**Hordeum vulgare A0A287E9M7, Uncharacterized protein**

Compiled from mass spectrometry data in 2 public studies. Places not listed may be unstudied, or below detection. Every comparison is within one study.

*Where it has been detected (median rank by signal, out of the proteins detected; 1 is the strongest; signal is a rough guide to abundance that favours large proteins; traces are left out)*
* root [rank 810 of 1900 (1 study)]
* shoot [rank 880 of 1800 (1 study)]
* root tip [rank 1600 of 3900 (1 study)]